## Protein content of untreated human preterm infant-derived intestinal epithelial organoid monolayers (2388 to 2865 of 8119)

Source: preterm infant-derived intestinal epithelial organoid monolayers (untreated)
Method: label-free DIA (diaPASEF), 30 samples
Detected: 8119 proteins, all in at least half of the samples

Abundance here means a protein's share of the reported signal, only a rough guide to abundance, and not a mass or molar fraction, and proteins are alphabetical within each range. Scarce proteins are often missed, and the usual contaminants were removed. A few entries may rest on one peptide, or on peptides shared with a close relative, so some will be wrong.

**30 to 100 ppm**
gene	protein_name
ABAT	4-aminobutyrate aminotransferase, mitochondrial
ABCB6	ATP-binding cassette sub-family B member 6
ABR	Active breakpoint cluster region-related protein
ACAD8	Isobutyryl-CoA dehydrogenase, mitochondrial
ACOT8	Acyl-coenzyme A thioesterase 8
ACTL6A	Actin-like protein 6A
ADAR	Double-stranded RNA-specific adenosine deaminase
ADIPOR2	Adiponectin receptor protein 2
ADPRS	ADP-ribosylhydrolase ARH3
AGO2	Protein argonaute-2
AGPAT3	1-acyl-sn-glycerol-3-phosphate acyltransferase gamma
AGPAT5	1-acyl-sn-glycerol-3-phosphate acyltransferase epsilon
AIFM2	Ferroptosis suppressor protein 1
AIP	AH receptor-interacting protein
ALAD	Delta-aminolevulinic acid dehydratase
ALDH4A1	Delta-1-pyrroline-5-carboxylate dehydrogenase, mitochondrial
ALDH5A1	Succinate-semialdehyde dehydrogenase, mitochondrial
ALG1	Chitobiosyldiphosphodolichol beta-mannosyltransferase
ALG12	Dol-P-Man:Man(7)GlcNAc(2)-PP-Dol alpha-1,6-mannosyltransferase
ALG2	Alpha-1,3/1,6-mannosyltransferase ALG2
ALG6	Dolichyl pyrophosphate Man9GlcNAc2 alpha-1,3-glucosyltransferase
ALG9	Alpha-1,2-mannosyltransferase ALG9
AMPD2	AMP deaminase 2
AMT	Aminomethyltransferase, mitochondrial
ANKFY1	Rabankyrin-5
ANKHD1	Ankyrin repeat and KH domain-containing protein 1
ANKLE2	Ankyrin repeat and LEM domain-containing protein 2
ANKZF1	tRNA endonuclease ANKZF1
ANO6	Anoctamin-6
ANO9	Anoctamin-9
AP1G2	AP-1 complex subunit gamma-like 2
APLP2	Amyloid beta precursor like protein 2
ARFGAP1	ADP-ribosylation factor GTPase-activating protein 1
ARHGAP17	Rho GTPase-activating protein 17
ARMC1	Armadillo repeat-containing protein 1
ARRB1	Beta-arrestin-1
ARSA	Arylsulfatase A
ARVCF	Splicing regulator ARVCF
ATL2	Atlastin-2
ATP13A2	Polyamine-transporting ATPase 13A2
ATP1A4	Sodium/potassium-transporting ATPase subunit alpha-4
ATP2B4	Plasma membrane calcium-transporting ATPase 4
ATP5IF1	ATPase inhibitor, mitochondrial
ATP6V1D	V-type proton ATPase subunit D
ATP9A	Probable phospholipid-transporting ATPase IIA
ATXN2L	Ataxin-2-like protein
B3GNT8	UDP-GlcNAc:betaGal beta-1,3-N-acetylglucosaminyltransferase 8
BAG6	Large proline-rich protein BAG6
BCL10	B-cell lymphoma/leukemia 10
BCL2L13	Bcl-2-like protein 13
BDH2	Dehydrogenase/reductase SDR family member 6
BOLA2	BolA-like protein 2
BSPRY	B box and SPRY domain-containing protein
BTD	Biotinidase
BTNL3	Butyrophilin-like protein 3
C1orf198	Uncharacterized protein C1orf198
CASP6	Caspase-6
CCNY	Cyclin-Y
CCS	Copper chaperone for superoxide dismutase
CD44	CD44 antigen
CD82	CD82 antigen
CDKN2AIP	CDKN2A-interacting protein
CDS2	Phosphatidate cytidylyltransferase 2
CEACAM7	Cell adhesion molecule CEACAM7
CEP170B	Centrosomal protein of 170 kDa protein B
CERS6	Ceramide synthase 6
CHMP1B	Charged multivesicular body protein 1b
CHP2	Calcineurin B homologous protein 2
CLIC3	Chloride intracellular channel protein 3
CLIC6	Chloride intracellular channel protein 6
CLN5	Bis(monoacylglycero)phosphate synthase CLN5
CLN6	Ceroid-lipofuscinosis neuronal protein 6
CLPB	Mitochondrial disaggregase
CMC1	COX assembly mitochondrial protein homolog
CNOT1	CCR4-NOT transcription complex subunit 1
CNPY3	Protein canopy homolog 3
COASY	Bifunctional coenzyme A synthase
COL4A2	Collagen alpha-2(IV) chain
COMMD2	COMM domain-containing protein 2
COPS3	COP9 signalosome complex subunit 3
COPS5	COP9 signalosome complex subunit 5
COQ10B	Coenzyme Q-binding protein COQ10 homolog B, mitochondrial
CPPED1	Serine/threonine-protein phosphatase CPPED1
CSNK1G3	Casein kinase I isoform gamma-3
CSTF1	Cleavage stimulation factor subunit 1
CSTF2	Cleavage stimulation factor subunit 2
CSTF3	Cleavage stimulation factor subunit 3
CTBS	Di-N-acetylchitobiase
CYP20A1	Cytochrome P450 20A1
CYP2C18	Cytochrome P450 2C18
DAB2IP	Disabled homolog 2-interacting protein
DBN1	Drebrin
DCTN4	Dynactin subunit 4
DCTN5	Dynactin subunit 5
DCUN1D1	DCN1-like protein 1
DDX19A	ATP-dependent RNA helicase DDX19A
DDX24	ATP-dependent RNA helicase DDX24
DDX3Y	ATP-dependent RNA helicase DDX3Y
DEGS2	Sphingolipid delta(4)-desaturase/C4-monooxygenase DES2
DENR	Density-regulated protein
DERA	Deoxyribose-phosphate aldolase
DGLUCY	D-glutamate cyclase, mitochondrial
DIABLO	Diablo IAP-binding mitochondrial protein
DNAJA1	DnaJ homolog subfamily A member 1
DNAJA2	DnaJ homolog subfamily A member 2
DNAJC10	DnaJ homolog subfamily C member 10
DNAJC11	DnaJ homolog subfamily C member 11
DNAJC13	DnaJ homolog subfamily C member 13
DTYMK	Thymidylate kinase
DUSP3	Dual specificity protein phosphatase 3
DYNLL2	Dynein light chain 2, cytoplasmic
DYRK1A	Dual specificity tyrosine-phosphorylation-regulated kinase 1A
EDF1	Endothelial differentiation-related factor 1
EIF2A	Eukaryotic translation initiation factor 2A
EIF2AK2	Interferon-induced, double-stranded RNA-activated protein kinase
ELOVL5	Very long chain fatty acid elongase 5
EMC2	ER membrane protein complex subunit 2
EMC8	ER membrane protein complex subunit 8
ENDOG	Endonuclease G, mitochondrial
ENSA	Alpha-endosulfine
EPB41	Protein 4.1
EPB41L3	Band 4.1-like protein 3
EPHA2	Ephrin type-A receptor 2
ESRP1	Epithelial splicing regulatory protein 1
EXOC1	Exocyst complex component 1
EXOC4	Exocyst complex component 4
EXOC6	Exocyst complex component 6
FAAH	Fatty-acid amide hydrolase 1
FAM210A	Protein FAM210A
FAM98C	Protein FAM98C
FBP2	Fructose-1,6-bisphosphatase isozyme 2
FLOT1	Flotillin-1
FLOT2	Flotillin-2
FLVCR1	Choline/ethanolamine transporter FLVCR1
FNDC3A	Fibronectin type-III domain-containing protein 3A
FNDC3B	Fibronectin type III domain-containing protein 3B
GABARAPL2	Gamma-aminobutyric acid receptor-associated protein-like 2
GALK1	Galactokinase
GBP2	Guanylate-binding protein 2
GCDH	Glutaryl-CoA dehydrogenase, mitochondrial
GCLC	Glutamate--cysteine ligase catalytic subunit
GDPD3	Lysophospholipase D GDPD3
GFUS	GDP-L-fucose synthase
GGCT	Gamma-glutamylcyclotransferase
GIPC1	PDZ domain-containing protein GIPC1
GLA	Alpha-galactosidase A
GLTPD2	Glycolipid transfer protein domain-containing protein 2
GLYR1	Cytokine-like nuclear factor N-PAC
GM2A	Ganglioside GM2 activator
GMPPA	Mannose-1-phosphate guanylyltransferase regulatory subunit alpha
GMPR2	GMP reductase 2
GOLGA2	Golgin subfamily A member 2
GOLGA7	Golgin subfamily A member 7
GOLPH3L	Golgi phosphoprotein 3-like
GOSR1	Golgi SNAP receptor complex member 1
GPS1	COP9 signalosome complex subunit 1
GRK2	Beta-adrenergic receptor kinase 1
GSTT1	Glutathione S-transferase theta-1
GTF2F2	General transcription factor IIF subunit 2
GTF2I	General transcription factor II-I
HACD2	Very-long-chain (3R)-3-hydroxyacyl-CoA dehydratase 2
HCFC1	Host cell factor 1
HIP1R	Huntingtin-interacting protein 1-related protein
HMGA2	High mobility group protein HMGI-C
HNF4G	Hepatocyte nuclear factor 4-gamma
HSPA4L	Heat shock 70 kDa protein 4L
HTT	Huntingtin
IBA57	Iron-sulfur cluster assembly factor IBA57, mitochondrial
IFI35	Interferon-induced 35 kDa protein
IGFBP3	Insulin-like growth factor-binding protein 3
IGSF3	Immunoglobulin superfamily member 3
IK	Protein Red
IMPDH2	Inosine-5'-monophosphate dehydrogenase 2
INTS1	Integrator complex subunit 1
IRF6	Interferon regulatory factor 6
ISG20	Interferon-stimulated gene 20 kDa protein
IST1	IST1 homolog
ITM2C	Integral membrane protein 2C
ITPR2	Inositol 1,4,5-trisphosphate-gated calcium channel ITPR2
JPT1	Jupiter microtubule associated homolog 1
KALRN	Kalirin
KDM1A	Lysine-specific histone demethylase 1A
KDSR	3-ketodihydrosphingosine reductase
LAMC2	Laminin subunit gamma-2
LCLAT1	Lysocardiolipin acyltransferase 1
LCT	Lactase/phlorizin hydrolase
LRATD2	Protein LRATD2
LRP10	Low-density lipoprotein receptor-related protein 10
LSM12	Protein LSM12
LUC7L2	Putative RNA-binding protein Luc7-like 2
LYRM4	LYR motif-containing protein 4
M6PR	Cation-dependent mannose-6-phosphate receptor
MACROD1	ADP-ribose glycohydrolase MACROD1
MAGED4	Melanoma-associated antigen D4
MAN1A1	Mannosyl-oligosaccharide 1,2-alpha-mannosidase IA
MAN2B1	Lysosomal alpha-mannosidase
MAN2B2	Epididymis-specific alpha-mannosidase
MAP1S	Microtubule-associated protein 1S
MAP2K1	Dual specificity mitogen-activated protein kinase kinase 1
MAP2K3	Dual specificity mitogen-activated protein kinase kinase 3
MAT2B	Methionine adenosyltransferase 2 subunit beta
MAVS	Mitochondrial antiviral-signaling protein
MBNL1	Muscleblind-like protein 1
ME1	NADP-dependent malic enzyme
MECR	Enoyl-[acyl-carrier-protein] reductase, mitochondrial
MED14	Mediator of RNA polymerase II transcription subunit 14
METAP1	Methionine aminopeptidase 1
MFGE8	Lactadherin
MGAT2	Alpha-1,6-mannosyl-glycoprotein 2-beta-N-acetylglucosaminyltransferase
MIA2	Melanoma inhibitory activity protein 2
MIEN1	Migration and invasion enhancer 1
MINDY1	Ubiquitin carboxyl-terminal hydrolase MINDY-1
MINPP1	Multiple inositol polyphosphate phosphatase 1
MMAA	Methylmalonic aciduria type A protein, mitochondrial
MMGT1	ER membrane protein complex subunit 5
MOB4	MOB-like protein phocein
MPC1	Mitochondrial pyruvate carrier 1
MROH1	Maestro heat-like repeat-containing protein family member 1
MRPL18	Large ribosomal subunit protein uL18m
MRPL2	Large ribosomal subunit protein uL2m
MRPL21	Large ribosomal subunit protein bL21m
MRPL23	Large ribosomal subunit protein uL23m
MRPL3	Large ribosomal subunit protein uL3m
MRPL33	Large ribosomal subunit protein bL33m
MRPL4	Large ribosomal subunit protein uL4m
MRPL45	Large ribosomal subunit protein mL45
MRPL51	Large ribosomal subunit protein mL51
MRPL53	Large ribosomal subunit protein mL53
MRPL54	Large ribosomal subunit protein mL54
MRPL9	Large ribosomal subunit protein bL9m
MRPS15	Small ribosomal subunit protein uS15m
MRPS23	Small ribosomal subunit protein mS23
MRPS31	Small ribosomal subunit protein mS31
MRPS33	Small ribosomal subunit protein mS33
MRPS6	Small ribosomal subunit protein bS6m
MRRF	Ribosome-recycling factor, mitochondrial
MSI2	RNA-binding protein Musashi homolog 2
MST1R	Macrophage-stimulating protein receptor
MT-CYB	Cytochrome b
MT-ND1	NADH-ubiquinone oxidoreductase chain 1
MTPN	Myotrophin
MTX1	Metaxin-1
MYO1E	Unconventional myosin-Ie
NADSYN1	Glutamine-dependent NAD(+) synthetase
NAE1	NEDD8-activating enzyme E1 regulatory subunit
NARS2	Asparaginyl-tRNA synthetase
NCBP1	Nuclear cap-binding protein subunit 1
NCK2	Cytoplasmic protein NCK2
NDUFA1	NADH dehydrogenase [ubiquinone] 1 alpha subcomplex subunit 1
NDUFA7	NADH dehydrogenase [ubiquinone] 1 alpha subcomplex subunit 7
NDUFAF2	NADH dehydrogenase [ubiquinone] 1 alpha subcomplex assembly factor 2
NECAP2	Adaptin ear-binding coat-associated protein 2
NEDD4	E3 ubiquitin-protein ligase NEDD4
NEDD8	Ubiquitin-like protein NEDD8
NFU1	NFU1 iron-sulfur cluster scaffold homolog, mitochondrial
NIF3L1	NIF3-like protein 1
NLRP2	NACHT, LRR and PYD domains-containing protein 2
NMD3	60S ribosomal export protein NMD3
NOP16	Nucleolar protein 16
NPLOC4	Nuclear protein localization protein 4 homolog
NPNT	Nephronectin
NQO2	Ribosyldihydronicotinamide dehydrogenase [quinone]
NRDC	Nardilysin
NT5C2	Cytosolic purine 5'-nucleotidase
NUDT9	ADP-ribose pyrophosphatase, mitochondrial
OAS1	2'-5'-oligoadenylate synthase 1
ODR4	Protein odr-4 homolog
OSBPL11	Oxysterol-binding protein-related protein 11
OSBPL3	Oxysterol-binding protein-related protein 3
OSBPL8	Oxysterol-binding protein-related protein 8
OTULINL	Inactive ubiquitin thioesterase OTULINL
OVCA2	Esterase OVCA2
OXCT1	Succinyl-CoA:3-ketoacid coenzyme A transferase 1, mitochondrial
OXSM	3-oxoacyl-[acyl-carrier-protein] synthase, mitochondrial
PADI2	Protein-arginine deiminase type-2
PAFAH1B3	Platelet-activating factor acetylhydrolase IB subunit alpha1
PAIP1	Polyadenylate-binding protein-interacting protein 1
PALS2	Protein PALS2
PAPSS1	Bifunctional 3'-phosphoadenosine 5'-phosphosulfate synthase 1
PBLD	Phenazine biosynthesis-like domain-containing protein
PCIF1	mRNA (2'-O-methyladenosine-N(6)-)-methyltransferase
PEX6	Peroxisomal ATPase PEX6
PFDN2	Prefoldin subunit 2
PGP	Glycerol-3-phosphate phosphatase
PGPEP1	Pyroglutamyl-peptidase 1
PI4KA	Phosphatidylinositol 4-kinase alpha
PIGK	GPI-anchor transamidase
PIGO	GPI ethanolamine phosphate transferase 3, catalytic subunit
PIN1	Peptidyl-prolyl cis-trans isomerase NIMA-interacting 1
PLEKHA1	Pleckstrin homology domain-containing family A member 1
PMVK	Phosphomevalonate kinase
PNN	Pinin
PNPLA2	Patatin-like phospholipase domain-containing protein 2
POLR3B	DNA-directed RNA polymerase III subunit RPC2
POMGNT1	Protein O-linked-mannose beta-1,2-N-acetylglucosaminyltransferase 1
PPM1A	Protein phosphatase 1A
PPME1	Protein phosphatase methylesterase 1
PPP1R13L	RelA-associated inhibitor
PPP1R16A	Protein phosphatase 1 regulatory subunit 16A
PPP2CB	Serine/threonine-protein phosphatase 2A catalytic subunit beta isoform
PPP2R5D	Serine/threonine-protein phosphatase 2A 56 kDa regulatory subunit delta isoform
PPP6R3	Serine/threonine-protein phosphatase 6 regulatory subunit 3
PRAF2	PRA1 family protein 2
PRKACA	cAMP-dependent protein kinase catalytic subunit alpha
PRKCA	Protein kinase C alpha type
PRMT5	Protein arginine N-methyltransferase 5
PRPSAP2	Phosphoribosyl pyrophosphate synthase-associated protein 2
PTK2	Focal adhesion kinase 1
PTP4A1	Protein tyrosine phosphatase type IVA 1
PTP4A2	Protein tyrosine phosphatase type IVA 2
PTPN11	Tyrosine-protein phosphatase non-receptor type 11
PTPRH	Receptor-type tyrosine-protein phosphatase H
PTPRK	Receptor-type tyrosine-protein phosphatase kappa
PUM3	Pumilio homolog 3
PUS1	Pseudouridylate synthase 1 homolog
PYCR3	Pyrroline-5-carboxylate reductase 3
QSOX1	Sulfhydryl oxidase 1
RAB13	Ras-related protein Rab-13
RAB22A	Ras-related protein Rab-22A
RAB35	Ras-related protein Rab-35
RAB3GAP2	Rab3 GTPase-activating protein non-catalytic subunit
RABAC1	Prenylated Rab acceptor protein 1
RABEP2	Rab GTPase-binding effector protein 2
RABGGTA	Geranylgeranyl transferase type-2 subunit alpha
RAD21	Double-strand-break repair protein rad21 homolog
RAD23A	UV excision repair protein RAD23 homolog A
RAD50	DNA repair protein RAD50
RAE1	mRNA export factor RAE1
RANGAP1	Ran GTPase-activating protein 1
RBKS	Ribokinase
RBM10	RNA-binding protein 10
RBM4	RNA-binding protein 4
RCC2	Protein RCC2
RCN2	Reticulocalbin-2
RDH13	Retinol dehydrogenase 13
RDH14	Retinol dehydrogenase 14
REN	Renin
RHEB	GTP-binding protein Rheb
RHOT1	Mitochondrial Rho GTPase 1
RIDA	2-iminobutanoate/2-iminopropanoate deaminase
RINT1	RAD50-interacting protein 1
RIPK1	Receptor-interacting serine/threonine-protein kinase 1
RNASET2	Ribonuclease T2
RNF170	E3 ubiquitin-protein ligase RNF170
RNFT1	E3 ubiquitin-protein ligase RNFT1
RNMT	mRNA cap guanine-N(7) methyltransferase
RPA3	Replication protein A 14 kDa subunit
RPE	Ribulose-phosphate 3-epimerase
RPS27	Small ribosomal subunit protein eS27
RRAGC	Ras-related GTP-binding protein C
RTRAF	RNA transcription, translation and transport factor protein
SARS2	Serine--tRNA ligase, mitochondrial
SART1	U4/U6.U5 tri-snRNP-associated protein 1
SBDS	Ribosome maturation protein SBDS
SCPEP1	Retinoid-inducible serine carboxypeptidase
SCYL2	SCY1-like protein 2
SEC23IP	SEC23-interacting protein
SEC24B	Protein transport protein Sec24B
SEC61G	Protein transport protein Sec61 subunit gamma
SEC63	Translocation protein SEC63 homolog
SELENBP1	Methanethiol oxidase
SEMA4G	Semaphorin-4G
SEPHS1	Selenide, water dikinase 1
SERAC1	Protein SERAC1
SERPINA4	Kallistatin
SF3A2	Splicing factor 3A subunit 2
SH3GLB2	Endophilin-B2
SHPK	Sedoheptulokinase
SIGMAR1	Sigma non-opioid intracellular receptor 1
SIPA1L3	Signal-induced proliferation-associated 1-like protein 3
SIRT5	NAD-dependent protein deacylase sirtuin-5, mitochondrial
SLC10A2	Ileal sodium/bile acid cotransporter
SLC25A15	Mitochondrial ornithine transporter 1
SLC35C1	GDP-fucose transporter 1
SLC35D2	Nucleotide sugar transporter SLC35D2
SLC35E1	Solute carrier family 35 member E1
SLC39A14	Metal cation symporter ZIP14
SLC39A5	Zinc transporter ZIP5
SLK	STE20-like serine/threonine-protein kinase
SLTM	SAFB-like transcription modulator
SMARCA4	SWI/SNF-related matrix-associated actin-dependent regulator of chromatin subfamily A member 4
SMARCE1	SWI/SNF-related matrix-associated actin-dependent regulator of chromatin subfamily E member 1
SMPDL3B	Acid sphingomyelinase-like phosphodiesterase 3b
SNF8	Vacuolar-sorting protein SNF8
SNX2	Sorting nexin-2
SNX3	Sorting nexin-3
SNX30	Sorting nexin-30
SON	Protein SON
SPAG1	Sperm-associated antigen 1
SPAST	Spastin
SPCS1	Signal peptidase complex subunit 1
SPPL2A	Signal peptide peptidase-like 2A
SPRYD4	SPRY domain-containing protein 4
SPRYD7	SPRY domain-containing protein 7
SPTLC2	Serine palmitoyltransferase 2
SRM	Spermidine synthase
SRP19	Signal recognition particle 19 kDa protein
SRRM1	Serine/arginine repetitive matrix protein 1
SSH3	Protein phosphatase Slingshot homolog 3
SSRP1	FACT complex subunit SSRP1
STAP2	Signal-transducing adaptor protein 2
STARD10	START domain-containing protein 10
STAT6	Signal transducer and activator of transcription 6
STOML1	Stomatin-like protein 1
STRN3	Striatin-3
STRN4	Striatin-4
SUGT1	Protein SGT1 homolog
SUN1	SUN domain-containing protein 1
SUPT16H	FACT complex subunit SPT16
SURF1	Surfeit locus protein 1
SYTL4	Synaptotagmin-like protein 4
TACO1	Translational activator of cytochrome c oxidase 1
TBRG4	FAST kinase domain-containing protein 4
TCERG1	Transcription elongation regulator 1
TGM2	Protein-glutamine gamma-glutamyltransferase 2
TIMM13	Mitochondrial import inner membrane translocase subunit Tim13
TIMM50	Mitochondrial import inner membrane translocase subunit TIM50
TM9SF1	Transmembrane 9 superfamily member 1
TMA7	Translation machinery-associated protein 7
TMBIM6	Bax inhibitor 1
TMC5	Transmembrane channel-like protein 5
TMED1	Transmembrane emp24 domain-containing protein 1
TMED3	Transmembrane emp24 domain-containing protein 3
TMEM106B	Transmembrane protein 106B
TMEM135	Transmembrane protein 135
TMEM164	Transmembrane protein 164
TMEM214	Transmembrane protein 214
TMEM41B	Transmembrane protein 41B
TMEM62	Transmembrane protein 62
TMEM63A	Mechanosensitive cation channel TMEM63A
TMPPE	Transmembrane protein with metallophosphoesterase domain
TMX2	Thioredoxin-related transmembrane protein 2
TMX3	Protein disulfide-isomerase TMX3
TOM1L1	TOM1-like protein 1
TOM1L2	TOM1-like protein 2
TOP2B	DNA topoisomerase 2-beta
TPCN1	Two pore channel protein 1
TRIM2	Tripartite motif-containing protein 2
TRIM21	E3 ubiquitin-protein ligase TRIM21
TRMT10C	tRNA methyltransferase 10 homolog C
TSNAX	Translin-associated protein X
TSPAN15	Tetraspanin-15
TSPAN6	Tetraspanin-6
TTC19	Tetratricopeptide repeat protein 19, mitochondrial
TTC39B	Tetratricopeptide repeat protein 39B
TUT4	Terminal uridylyltransferase 4
TYMP	Thymidine phosphorylase
U2SURP	U2 snRNP-associated SURP motif-containing protein
UACA	Uveal autoantigen with coiled-coil domains and ankyrin repeats
UBAP2L	Ubiquitin-associated protein 2-like
UBE2J1	Ubiquitin-conjugating enzyme E2 J1
UBE2V2	Ubiquitin-conjugating enzyme E2 variant 2
UBE2Z	Ubiquitin-conjugating enzyme E2 Z
UBE4A	Ubiquitin conjugation factor E4 A
UBR1	E3 ubiquitin-protein ligase UBR1
UBTF	Nucleolar transcription factor 1
UFC1	Ubiquitin-fold modifier-conjugating enzyme 1
UFSP2	Ufm1-specific protease 2
UGT8	2-hydroxyacylsphingosine 1-beta-galactosyltransferase
UMPS	Uridine 5'-monophosphate synthase
VAV2	Guanine nucleotide exchange factor VAV2
VPS13D	Intermembrane lipid transfer protein VPS13D
VPS35L	VPS35 endosomal protein-sorting factor-like
VPS51	Vacuolar protein sorting-associated protein 51 homolog
VWA5A	von Willebrand factor A domain-containing protein 5A
WASHC4	WASH complex subunit 4
WDR11	WD repeat-containing protein 11
WDR45B	WD repeat domain phosphoinositide-interacting protein 3
WLS	Protein wntless homolog
YARS2	Tyrosine--tRNA ligase, mitochondrial
YES1	Tyrosine-protein kinase Yes
YIPF4	Protein YIPF4
YIPF6	Protein YIPF6
YTHDF1	YTH domain-containing family protein 1
YTHDF2	YTH domain-containing family protein 2
ZFPL1	Zinc finger protein-like 1
ZGPAT	Zinc finger CCCH-type with G patch domain-containing protein
ZNF687	Zinc finger protein 687